Title: Chlorocebus sabaeus DPYD, Dihydropyrimidine dehydrogenase

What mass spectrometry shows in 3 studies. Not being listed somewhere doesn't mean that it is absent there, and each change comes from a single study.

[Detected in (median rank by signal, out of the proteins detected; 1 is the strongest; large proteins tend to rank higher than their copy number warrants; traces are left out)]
Vero E6 cells | no. 1500 of 5100 (2 studies, 840 to 2200)
Vero E6 cells (Chlorocebus sabaeus with Severe acute respiratory syndrome coronavirus 2) | no. 2400 of 4400 (3 studies, 1600 to 2500)

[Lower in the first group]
Vero E6 African green monkey kidney cells | SARS-CoV-2 infection (24 h) vs mock | 1.3× (n=3)